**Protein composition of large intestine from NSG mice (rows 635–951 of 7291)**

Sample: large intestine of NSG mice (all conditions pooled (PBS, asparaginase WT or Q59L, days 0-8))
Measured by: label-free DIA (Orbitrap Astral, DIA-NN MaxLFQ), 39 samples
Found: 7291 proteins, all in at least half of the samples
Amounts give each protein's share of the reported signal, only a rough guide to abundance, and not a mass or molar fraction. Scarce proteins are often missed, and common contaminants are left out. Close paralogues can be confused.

Cct3: 280 ppm; Acp6: 280 ppm; Rras: 280 ppm; Myo1c: 280 ppm; Arf6: 280 ppm; Arpc3: 280 ppm; Rpl26: 280 ppm; Nampt: 280 ppm; Hmgcl: 280 ppm; Hpx: 280 ppm; Ppa2: 280 ppm; Fkbp4: 280 ppm; Acot7: 280 ppm; Lmnb2: 270 ppm; Dync1h1: 270 ppm; Cpne3: 270 ppm; Arcn1: 270 ppm; Gfus: 270 ppm; Eprs1: 270 ppm.
Idh3g: 270 ppm; Ddc: 270 ppm; Pls1: 270 ppm; Gstm5: 270 ppm; Akr1c19: 270 ppm; Uqcr10: 270 ppm; Dnaja2: 270 ppm; Ppp2cb: 270 ppm; Ndufc2: 270 ppm; Galnt7: 270 ppm; Pdlim4: 270 ppm; Cct7: 270 ppm; Atp2a3: 270 ppm; Sub1: 270 ppm; Etfdh: 270 ppm; Naga: 270 ppm; Ehd4: 260 ppm; Nid1: 260 ppm; Fcgbp: 260 ppm.
Elavl1: 260 ppm; Pcp4l1: 260 ppm; Eml2: 260 ppm; Uchl1: 260 ppm; Surf4: 260 ppm; Pfkp: 260 ppm; Pacsin2: 260 ppm; Anxa7: 260 ppm; Gstk1: 260 ppm; Stmn1: 260 ppm; Uggt1: 260 ppm; Prpf19: 260 ppm; Rbbp9: 260 ppm; Gal: 260 ppm; Tppp3: 260 ppm; Lad1: 260 ppm; Aars1: 260 ppm; Erh: 250 ppm; Septin7: 250 ppm.
Hibch: 250 ppm; Serbp1: 250 ppm; Ola1: 250 ppm; Abhd14b: 250 ppm; Copg1: 250 ppm; Nherf1: 250 ppm; Qdpr: 250 ppm; Snrpd3: 250 ppm; Cth: 250 ppm; Eif1: 250 ppm; Copz1: 250 ppm; Gpa33: 250 ppm; Otc: 250 ppm; Cldn3: 250 ppm; Sec61b: 250 ppm; Tcp1: 250 ppm; Dad1: 250 ppm; Hnrnpul2: 250 ppm; Ndufb9: 250 ppm.
Napa: 250 ppm; Aprt: 250 ppm; Gstt2: 250 ppm; Psmc3: 250 ppm; Fermt2: 250 ppm; Atp5mg: 250 ppm; Slmap: 250 ppm; Ndufa7: 240 ppm; Shmt1: 240 ppm; Acp1: 240 ppm; Tgm2: 240 ppm; Tmt1b: 240 ppm; Glo1: 240 ppm; Cat: 240 ppm; Adss2: 240 ppm; Tmed10: 240 ppm; Gnas: 240 ppm; Fau: 240 ppm; Ctnnb1: 240 ppm.
Rnpep: 240 ppm; Snd1: 240 ppm; Cnpy2: 240 ppm; Aldh6a1: 240 ppm; Ssr4: 240 ppm; Cct8: 240 ppm; Sec11a: 240 ppm; Pgm1: 240 ppm; Tars1: 240 ppm; Khdrbs1: 240 ppm; Rpl30: 240 ppm; Hdac1: 230 ppm; Hprt1: 230 ppm; Sh3bgrl3: 230 ppm; Nnt: 230 ppm; Kank2: 230 ppm; Psmb2: 230 ppm; Gatd3: 230 ppm; Fam3a: 230 ppm.
Rtn4: 230 ppm; Sacm1l: 230 ppm; Gna11: 230 ppm; Maob: 230 ppm; Cbx1: 230 ppm; Rab5c: 230 ppm; Stt3a: 230 ppm; Glrx: 230 ppm; Capza1: 230 ppm; Tm9sf1: 230 ppm; Nudc: 230 ppm; Pea15: 230 ppm; Cox6c: 230 ppm; Ap2a1: 230 ppm; Nptn: 230 ppm; Cct4: 230 ppm; Lima1: 230 ppm; Col6a1: 230 ppm; Ptgs1: 230 ppm.
Rtcb: 230 ppm; Sec31a: 230 ppm; Fuca1: 230 ppm; Eif3l: 230 ppm; Slc25a1: 230 ppm; Alad: 230 ppm; Myo6: 220 ppm; Cand1: 220 ppm; Acss1: 220 ppm; Fbln5: 220 ppm; Muc13: 220 ppm; Npepps: 220 ppm; Selenom: 220 ppm; Clta: 220 ppm; Capns1: 220 ppm; Dars1: 220 ppm; Calb2: 220 ppm; Psmc5: 220 ppm; Cast: 220 ppm.
Grhpr: 220 ppm; Ssb: 220 ppm; Kras: 220 ppm; Vps4b: 220 ppm; Coa3: 220 ppm; Actr1a: 220 ppm; Eif4a2: 220 ppm; Apeh: 220 ppm; Eif5a: 220 ppm; Psmb3: 220 ppm; Eif5: 220 ppm; Upk3b: 220 ppm; Eif3b: 220 ppm; Rps11: 220 ppm; Tmt1a: 220 ppm; Dbt: 220 ppm; Dpt: 220 ppm; Dctn2: 220 ppm; B4galnt2: 220 ppm.
Pfkl: 220 ppm; Uqcrq: 220 ppm; Sptbn2: 220 ppm; Rab14: 220 ppm; Mthfd1: 220 ppm; Nars1: 220 ppm; Adgrg4: 210 ppm; Wars1: 210 ppm; Klk1: 210 ppm; Kng1: 210 ppm; Thy1: 210 ppm; Erp44: 210 ppm; Chchd3: 210 ppm; Hdhd2: 210 ppm; Eppk1: 210 ppm; Me2: 210 ppm; Chdh: 210 ppm; Iars2: 210 ppm; Efhd2: 210 ppm.
Psmc4: 210 ppm; Snx2: 210 ppm; Nipsnap2: 210 ppm; Pccb: 210 ppm; Hp1bp3: 210 ppm; Pzp: 210 ppm; Hint2: 210 ppm; Nap1l4: 210 ppm; Got1: 210 ppm; Dnajb11: 210 ppm; Rab5b: 210 ppm; Eif4e: 210 ppm; Ppm1b: 210 ppm; Ranbp1: 210 ppm; Tnc: 210 ppm; Vapa: 210 ppm; Atp6v1b2: 210 ppm; Tac1: 210 ppm; Eif3a: 210 ppm.
Cst3: 210 ppm; Tpd52l2: 210 ppm; Pfkm: 210 ppm; Atp6v1a: 210 ppm; Psmc2: 210 ppm; Dsg2: 200 ppm; Kars1: 200 ppm; Timm13: 200 ppm; Arfip1: 200 ppm; Clint1: 200 ppm; Lars1: 200 ppm; Vps26a: 200 ppm; Ddb1: 200 ppm; H2-L: 200 ppm; Mapre1: 200 ppm; Ehd1: 200 ppm; Mtarc2: 200 ppm; Fubp1: 200 ppm; Eif3i: 200 ppm.
Myo1a: 200 ppm; Tmed9: 200 ppm; Dguok: 200 ppm; Gstt1: 200 ppm; Erlin2: 200 ppm; Ttc38: 200 ppm; Eif3j1/Eif3j2: 200 ppm; Ndufab1: 200 ppm; Mmut: 200 ppm; Pck2: 200 ppm; Psmd2: 200 ppm; Slc25a12: 200 ppm; Nsfl1c: 200 ppm; Pcca: 200 ppm; Tgfbi: 200 ppm; Bag3: 200 ppm; Gstm3: 200 ppm; Farsb: 190 ppm; Apool: 190 ppm.
Hspa2: 190 ppm; Snrnp200: 190 ppm; Sec61a1: 190 ppm; Cpsf6: 190 ppm; Ddah1: 190 ppm; Ppp1ca: 190 ppm; Srsf7: 190 ppm; Dcps: 190 ppm; Nsf: 190 ppm; Cpt1a: 190 ppm; Hsph1: 190 ppm; Hsd17b11: 190 ppm; Aimp1: 190 ppm; Mtnd1: 190 ppm; C3: 190 ppm; Tsn: 190 ppm; Skp1: 190 ppm; Ptpa: 190 ppm; Bcat2: 190 ppm.
Itga1: 190 ppm; Dpp3: 190 ppm; Pafah1b1: 190 ppm; Eif2s2: 190 ppm; Pigr: 190 ppm; Api5: 190 ppm; Gars1: 190 ppm; G6pdx: 190 ppm; Erp29: 190 ppm; Hdgfl3: 190 ppm; Ahcyl2: 190 ppm; Rpl23: 190 ppm; Spcs3: 190 ppm; Rnps1: 190 ppm; Apex1: 190 ppm; Septin9: 190 ppm; Ces1f: 190 ppm; Dhx9: 190 ppm; Sod1: 180 ppm.
Bpnt1: 180 ppm; Psmd14: 180 ppm; Gna13: 180 ppm; Apoa4: 180 ppm; Gss: 180 ppm; Eif2s3x: 180 ppm; Znf207: 180 ppm; Cdh1: 180 ppm; Arg2: 180 ppm; Gsdmd: 180 ppm; Cavin3: 180 ppm; Pafah1b2: 180 ppm; Tubb2a: 180 ppm; Ndufa5: 180 ppm; Ddx3x: 180 ppm; Hid1: 180 ppm; Hsd17b4: 180 ppm; U2af2: 180 ppm; Camk2d: 180 ppm.
Arl8b: 180 ppm; Eif4h: 180 ppm; Cct5: 180 ppm; Chgb: 180 ppm; Hexb: 180 ppm; Mtap: 180 ppm; Chmp4b: 180 ppm; Snrpg: 180 ppm; Msra: 180 ppm; C4b: 180 ppm; Yars1: 180 ppm; Jup: 180 ppm; Aldh4a1: 180 ppm.